## Macaca fascicularis Cell division control protein 42 homolog (CDC42)

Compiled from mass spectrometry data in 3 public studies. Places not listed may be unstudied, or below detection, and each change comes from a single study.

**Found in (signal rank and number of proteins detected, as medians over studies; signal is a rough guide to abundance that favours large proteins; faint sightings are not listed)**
* cerebral cortex; no. 330 of 5300 (1 study)
* spinal cord; no. 470 of 5200 (1 study)
* liver; no. 1400 of 4300 (1 study)

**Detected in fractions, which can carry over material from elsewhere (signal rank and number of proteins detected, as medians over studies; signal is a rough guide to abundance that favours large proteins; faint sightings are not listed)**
* cerebral cortex, synaptosomes; no. 660 of 7900 (1 study)